**Crude microsomal fraction versus whole lysate in human HEK293T cells expressing tagged SEC61β (1 to 205 of 3501)**

HEK293T cells expressing a cleavable, epitope-tagged SEC61β were lysed by Dounce homogenisation. A crude microsomal fraction was then pelleted by differential centrifugation. Microsomes are vesicles formed mainly from fragmented ER, and rough ER fragments carry ribosomes with them. The comparison is the microsomal pellet against the starting lysate.

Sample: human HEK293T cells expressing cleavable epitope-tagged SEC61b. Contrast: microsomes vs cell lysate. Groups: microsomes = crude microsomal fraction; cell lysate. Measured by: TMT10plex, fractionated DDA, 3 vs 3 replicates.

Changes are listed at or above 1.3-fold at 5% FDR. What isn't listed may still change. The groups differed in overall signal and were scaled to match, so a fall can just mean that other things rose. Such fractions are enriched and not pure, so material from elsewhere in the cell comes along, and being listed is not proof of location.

Of 5601 proteins compared, 1868 were higher and 1633 lower in “microsomes” than in “cell lysate”.

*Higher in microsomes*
RPL29 [P47914]: 11-fold, 3/3 agree, q=0.0001; RPL37A [P61513]: 10-fold, 3/3 agree, q=0.0001; RPL6 [Q02878]: 8.8-fold, 3/3 agree, q=0.0001; RPL8 [P62917]: 8.5-fold, 3/3 agree, q=0.0001; RPL28 [P46779]: 8.5-fold, 3/3 agree, q=0.0001; GYG1 [P46976]: 8.4-fold, 3/3 agree, q=0.0001; RPL12 [P30050]: 8.3-fold, 3/3 agree, q=0.0001; RPL13 [P26373]: 8.2-fold, 3/3 agree, q=0.0001; RPL34 [P49207]: 7.8-fold, 3/3 agree, q=0.0001; RPL21 [P46778]: 7.6-fold, 3/3 agree, q=0.0001; RPL37 [P61927]: 7.6-fold, 3/3 agree, q=0.0001; RPL3 [P39023]: 7.6-fold, 3/3 agree, q=0.0001; RPL14 [P50914]: 7.5-fold, 3/3 agree, q=0.0001; RPLP0 [P05388]: 7.5-fold, 3/3 agree, q=0.0001.
RPL27 [P61353]: 7.5-fold, 3/3 agree, q=0.0001; NCL [P19338]: 7.1-fold, 3/3 agree, q=0.0001; RPL18A [Q02543]: 7.1-fold, 3/3 agree, q=0.0001; RPL35A [P18077]: 6.9-fold, 3/3 agree, q=0.0002; RPL15 [P61313]: 6.9-fold, 3/3 agree, q=0.0001; RBMXL1 [Q96E39]: 6.8-fold, 3/3 agree, q=0.003; RPL10A [P62906]: 6.8-fold, 3/3 agree, q=0.0001; RBMX [P38159]: 6.8-fold, 3/3 agree, q=0.003; ITPR3 [Q14573]: 6.8-fold, 3/3 agree, q=0.0004; RPL35 [P42766]: 6.6-fold, 3/3 agree, q=0.0006; RPL31 [P62899]: 6.5-fold, 3/3 agree, q=0.0003; RPS3A [P61247]: 6.4-fold, 3/3 agree, q=0.0001; RPL36A [P83881]: 6.3-fold, 3/3 agree, q=0.0002; RPS6 [P62753]: 6.3-fold, 3/3 agree, q=0.0002.
GYS1 [P13807]: 6.3-fold, 3/3 agree, q=0.0001; RPL13A [P40429]: 6.3-fold, 3/3 agree, q=0.0001; RPL30 [P62888]: 6.3-fold, 3/3 agree, q=0.0001; RPL4 [P36578]: 6.2-fold, 3/3 agree, q=0.0001; RECQL5 [O94762]: 6.2-fold, 3/3 agree, q=0.0002; RPL7 [P18124]: 6.1-fold, 3/3 agree, q=0.0001; RPL32 [P62910]: 6.1-fold, 3/3 agree, q=0.0001; RPL23A [P62750]: 6.1-fold, 3/3 agree, q=0.001; RPL27A [P46776]: 6.1-fold, 3/3 agree, q=0.0001; RPL11 [P62913]: 6.1-fold, 3/3 agree, q=0.0001; RPL17 [P18621]: 6-fold, 3/3 agree, q=0.0002; FIG4 [Q92562]: 5.9-fold, 3/3 agree, q=0.0001; RPL7A [P62424]: 5.7-fold, 3/3 agree, q=0.0001; ITPR1 [Q14643]: 5.7-fold, 3/3 agree, q=0.0004.
RPS26 [P62854]: 5.7-fold, 3/3 agree, q=0.0003; RPL36AL [Q969Q0]: 5.7-fold, 3/3 agree, q=0.0003; YBX1 [P67809]: 5.6-fold, 3/3 agree, q=0.0003; ZNF770 [Q6IQ21]: 5.5-fold, 3/3 agree, q=0.0004; RPL18 [Q07020]: 5.4-fold, 3/3 agree, q=0.0001; RPL36 [Q9Y3U8]: 5.4-fold, 3/3 agree, q=0.0002; RPS9 [P46781]: 5.4-fold, 3/3 agree, q=0.0002; HP1BP3 [Q5SSJ5]: 5.3-fold, 3/3 agree, q=0.0003; TMEM87A [Q8NBN3]: 5.3-fold, 3/3 agree, q=0.0001; RPS8 [P62241]: 5.3-fold, 3/3 agree, q=0.0002; H1-10 [Q92522]: 5.2-fold, 3/3 agree, q=0.0009; RPS24 [P62847]: 5.1-fold, 3/3 agree, q=0.0003; CCDC9 [Q9Y3X0]: 4.9-fold, 3/3 agree, q=0.0001; RPS13 [P62277]: 4.9-fold, 3/3 agree, q=0.002.
CHLSN [Q9BRJ6]: 4.9-fold, 3/3 agree, q=0.0003; YBX3 [P16989]: 4.9-fold, 3/3 agree, q=0.0004; RPL26 [P61254]: 4.9-fold, 3/3 agree, q=0.0002; RPL24 [P83731]: 4.9-fold, 3/3 agree, q=0.0008; SRSF6 [Q13247]: 4.9-fold, 3/3 agree, q=0.0001; RPL26L1 [Q9UNX3]: 4.9-fold, 3/3 agree, q=0.0002; NIP7 [Q9Y221]: 4.8-fold, 3/3 agree, q=0.0002; GEMIN4 [P57678]: 4.8-fold, 3/3 agree, q=0.0001; M6PR [P20645]: 4.8-fold, 3/3 agree, q=0.0001; RPL5 [P46777]: 4.8-fold, 3/3 agree, q=0.0001; RPS2 [P15880]: 4.8-fold, 3/3 agree, q=0.001; MKRN1 [Q9UHC7]: 4.8-fold, 3/3 agree, q=0.0001; RPL22 [P35268]: 4.7-fold, 3/3 agree, q=0.0003; PCM1 [Q15154]: 4.6-fold, 3/3 agree, q=0.0001.
RPS11 [P62280]: 4.6-fold, 3/3 agree, q=0.0008; PABPN1 [Q86U42]: 4.6-fold, 3/3 agree, q=0.0004; VTI1A [Q96AJ9]: 4.6-fold, 3/3 agree, q=0.0001; ITPR2 [Q14571]: 4.5-fold, 3/3 agree, q=0.0004; RPS15A [P62244]: 4.5-fold, 3/3 agree, q=0.001; MOV10 [Q9HCE1]: 4.5-fold, 3/3 agree, q=0.0002; RPL9 [P32969]: 4.5-fold, 3/3 agree, q=0.0005; SEC22B [O75396]: 4.4-fold, 3/3 agree, q=0.0009; NOM1 [Q5C9Z4]: 4.4-fold, 3/3 agree, q=0.0004; RPS23 [P62266]: 4.4-fold, 3/3 agree, q=0.0009; PABPC1 [P11940]: 4.3-fold, 3/3 agree, q=0.0002; C8orf33 [Q9H7E9]: 4.3-fold, 3/3 agree, q=0.0002; P4HA2 [O15460]: 4.3-fold, 3/3 agree, q=0.0001; PRKRA [O75569]: 4.3-fold, 3/3 agree, q=0.0002.
AP1AR [Q63HQ0]: 4.3-fold, 3/3 agree, q=0.0001; SRSF3 [P84103]: 4.3-fold, 3/3 agree, q=0.0006; MYBBP1A [Q9BQG0]: 4.2-fold, 3/3 agree, q=0.0003; SHARPIN [Q9H0F6]: 4.2-fold, 3/3 agree, q=0.0002; FYTTD1 [Q96QD9]: 4.2-fold, 3/3 agree, q=0.0008; RPS14 [P62263]: 4.2-fold, 3/3 agree, q=0.001; ZCCHC7 [Q8N3Z6]: 4.2-fold, 3/3 agree, q=0.0001; IGF2BP3 [O00425]: 4.1-fold, 3/3 agree, q=0.0004; PABPC4L [P0CB38]: 4.1-fold, 3/3 agree, q=0.0001; RPL19 [P84098]: 4.1-fold, 3/3 agree, q=0.0003; GEMIN8 [Q9NWZ8]: 4.1-fold, 3/3 agree, q=0.0001; RPS15 [P62841]: 4.1-fold, 3/3 agree, q=0.002; RBM34 [P42696]: 4-fold, 3/3 agree, q=0.001; SRSF5 [Q13243]: 4-fold, 3/3 agree, q=0.0003.
RPS16 [P62249]: 4-fold, 3/3 agree, q=0.001; PABPC1L [Q4VXU2]: 4-fold, 3/3 agree, q=0.0001; LLPH [Q9BRT6]: 4-fold, 3/3 agree, q=0.0004; CASC3 [O15234]: 3.9-fold, 3/3 agree, q=0.0002; INPP5K [Q9BT40]: 3.9-fold, 3/3 agree, q=0.0003.

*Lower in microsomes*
HSPD1 [P10809]: 5.8-fold, 3/3 agree, q=0.0001; MDH2 [P40926]: 5.6-fold, 3/3 agree, q=0.0001; GLUD1 [P00367]: 5.5-fold, 3/3 agree, q=0.0001; HINT2 [Q9BX68]: 5.3-fold, 3/3 agree, q=0.0001; MGME1 [Q9BQP7]: 5.1-fold, 3/3 agree, q=0.0001; DHTKD1 [Q96HY7]: 5.1-fold, 3/3 agree, q=0.0001; MTERF4 [Q7Z6M4]: 5.1-fold, 3/3 agree, q=0.0001; GATD3B [A0A0B4J2D5]: 5.1-fold, 3/3 agree, q=0.0001; QRSL1 [Q9H0R6]: 5-fold, 3/3 agree, q=0.0003; COQ9 [O75208]: 5-fold, 3/3 agree, q=0.0001; ALDH1L2 [Q3SY69]: 4.9-fold, 3/3 agree, q=0.0001; IARS2 [Q9NSE4]: 4.9-fold, 3/3 agree, q=0.0001; MTPAP [Q9NVV4]: 4.9-fold, 3/3 agree, q=0.0001.
SUCLG2 [Q96I99]: 4.6-fold, 3/3 agree, q=0.0001; ECHS1 [P30084]: 4.6-fold, 3/3 agree, q=0.0001; ALDH1B1 [P30837]: 4.6-fold, 3/3 agree, q=0.0001; ALDH2 [P05091]: 4.5-fold, 3/3 agree, q=0.0001; LONP1 [P36776]: 4.5-fold, 3/3 agree, q=0.0001; TXNRD2 [Q9NNW7]: 4.5-fold, 3/3 agree, q=0.0001; PRORP [O15091]: 4.5-fold, 3/3 agree, q=0.0001; NDUFA5 [Q16718]: 4.4-fold, 3/3 agree, q=0.0002; BOLA3 [Q53S33]: 4.4-fold, 3/3 agree, q=0.0003; IDH2 [P48735]: 4.3-fold, 3/3 agree, q=0.0001; PPIF [P30405]: 4.3-fold, 3/3 agree, q=0.0001; EARS2 [Q5JPH6]: 4.3-fold, 3/3 agree, q=0.0001; CPT2 [P23786]: 4.3-fold, 3/3 agree, q=0.0001.
HSPE1 [P61604]: 4.2-fold, 3/3 agree, q=0.0001; NIPSNAP1 [Q9BPW8]: 4.2-fold, 3/3 agree, q=0.0001; PMPCB [O75439]: 4.2-fold, 3/3 agree, q=0.0001; CHCHD3 [Q9NX63]: 4.2-fold, 3/3 agree, q=0.0009; GRPEL1 [Q9HAV7]: 4.2-fold, 3/3 agree, q=0.0003; GOT2 [P00505]: 4.1-fold, 3/3 agree, q=0.0001; FDXR [P22570]: 4.1-fold, 3/3 agree, q=0.0001; ACAA2 [P42765]: 4.1-fold, 3/3 agree, q=0.0001; GRPEL2 [Q8TAA5]: 4-fold, 3/3 agree, q=0.0003; ATP5IF1 [Q9UII2]: 4-fold, 3/3 agree, q=0.001; TIMM44 [O43615]: 4-fold, 3/3 agree, q=0.0003; CARS2 [Q9HA77]: 4-fold, 3/3 agree, q=0.0002; ETFA [P13804]: 4-fold, 3/3 agree, q=0.0001.
BCKDHB [P21953]: 4-fold, 3/3 agree, q=0.0001; NIPSNAP2 [O75323]: 3.9-fold, 3/3 agree, q=0.0001; FAHD1 [Q6P587]: 3.9-fold, 3/3 agree, q=0.0004; ABHD10 [Q9NUJ1]: 3.9-fold, 3/3 agree, q=0.0001; OSGEPL1 [Q9H4B0]: 3.9-fold, 3/3 agree, q=0.0001; HMGN3 [Q15651]: 3.8-fold, 3/3 agree, q=0.03; PYCR1 [P32322]: 3.8-fold, 3/3 agree, q=0.0001; ERAL1 [O75616]: 3.8-fold, 3/3 agree, q=0.0001; IDH3B [O43837]: 3.7-fold, 3/3 agree, q=0.0001; PDK3 [Q15120]: 3.7-fold, 3/3 agree, q=0.0001; FASTKD5 [Q7L8L6]: 3.7-fold, 3/3 agree, q=0.0001; DPYSL5 [Q9BPU6]: 3.7-fold, 3/3 agree, q=0.01; FOXRED1 [Q96CU9]: 3.7-fold, 3/3 agree, q=0.0001.
COQ6 [Q9Y2Z9]: 3.7-fold, 3/3 agree, q=0.0009; ATP5F1D [P30049]: 3.6-fold, 3/3 agree, q=0.0002; PYCR2 [Q96C36]: 3.6-fold, 3/3 agree, q=0.0001; HMGN2 [P05204]: 3.6-fold, 3/3 agree, q=0.02; GLRX5 [Q86SX6]: 3.6-fold, 3/3 agree, q=0.0001; NFS1 [Q9Y697]: 3.6-fold, 3/3 agree, q=0.0001; PMPCA [Q10713]: 3.6-fold, 3/3 agree, q=0.0001; HSD17B10 [Q99714]: 3.5-fold, 3/3 agree, q=0.0001; SUCLG1 [P53597]: 3.5-fold, 3/3 agree, q=0.0001; GPT2 [Q8TD30]: 3.5-fold, 3/3 agree, q=0.0001; MCCC2 [Q9HCC0]: 3.5-fold, 3/3 agree, q=0.0002; OXA1L [Q15070]: 3.5-fold, 3/3 agree, q=0.0003; PDPR [Q8NCN5]: 3.5-fold, 3/3 agree, q=0.0003.
SLC25A4 [P12235]: 3.5-fold, 3/3 agree, q=0.001; ETFDH [Q16134]: 3.5-fold, 3/3 agree, q=0.0003; ABAT [P80404]: 3.5-fold, 3/3 agree, q=0.0001; ALDH18A1 [P54886]: 3.4-fold, 3/3 agree, q=0.0001; MRPL53 [Q96EL3]: 3.4-fold, 3/3 agree, q=0.0001; HIBADH [P31937]: 3.4-fold, 3/3 agree, q=0.0001; MECR [Q9BV79]: 3.4-fold, 3/3 agree, q=0.0002; LACTB [P83111]: 3.4-fold, 3/3 agree, q=0.0008; MARS2 [Q96GW9]: 3.4-fold, 3/3 agree, q=0.0001; ISCA2 [Q86U28]: 3.4-fold, 3/3 agree, q=0.0001; ATPAF1 [Q5TC12]: 3.4-fold, 3/3 agree, q=0.0001; ECSIT [Q9BQ95]: 3.4-fold, 3/3 agree, q=0.0006; AARS2 [Q5JTZ9]: 3.4-fold, 3/3 agree, q=0.0001.
PHB1 [P35232]: 3.3-fold, 3/3 agree, q=0.0008; MRPL46 [Q9H2W6]: 3.3-fold, 3/3 agree, q=0.0002; TRMT61B [Q9BVS5]: 3.3-fold, 3/3 agree, q=0.0001; MRRF [Q96E11]: 3.3-fold, 3/3 agree, q=0.0002; DLST [P36957]: 3.3-fold, 3/3 agree, q=0.0001; ATP5F1A [P25705]: 3.3-fold, 3/3 agree, q=0.0004; ALDH5A1 [P51649]: 3.3-fold, 3/3 agree, q=0.0001; ACAT1 [P24752]: 3.3-fold, 3/3 agree, q=0.0001; HSPA9 [P38646]: 3.3-fold, 3/3 agree, q=0.0004; ECI1 [P42126]: 3.2-fold, 3/3 agree, q=0.0001; SLC25A6 [P12236]: 3.2-fold, 3/3 agree, q=0.001; GTPBP6 [O43824]: 3.2-fold, 3/3 agree, q=0.0001; C1QBP [Q07021]: 3.2-fold, 3/3 agree, q=0.0002.
CLYBL [Q8N0X4]: 3.2-fold, 3/3 agree, q=0.0001; SSBP1 [Q04837]: 3.2-fold, 3/3 agree, q=0.0002; PRDX3 [P30048]: 3.2-fold, 3/3 agree, q=0.0003; MRM3 [Q9HC36]: 3.2-fold, 3/3 agree, q=0.0001; SLIRP [Q9GZT3]: 3.2-fold, 3/3 agree, q=0.0008; ATP5PF [P18859]: 3.2-fold, 3/3 agree, q=0.001; RMDN1 [Q96DB5]: 3.2-fold, 3/3 agree, q=0.0004; GTPBP10 [A4D1E9]: 3.2-fold, 3/3 agree, q=0.0002; RPRD1B [Q9NQG5]: 3.2-fold, 3/3 agree, q=0.0002; NDUFAF3 [Q9BU61]: 3.1-fold, 3/3 agree, q=0.0005; GLS [O94925]: 3.1-fold, 3/3 agree, q=0.0001.

Large-subunit ribosomal proteins dominate the proteins higher in microsomes, consistent with ribosomes bound to rough ER, and the ER calcium channel ITPR3 rises as well. Mitochondrial matrix and inner-membrane proteins such as HSPD1, MDH2, GLUD1, LONP1 and IDH2 are depleted, as expected if mitochondria sediment in the earlier, lower-speed spins. This is a crude fraction, so some nucleolar and RNA-binding proteins such as nucleolin and RBMX also co-sediment.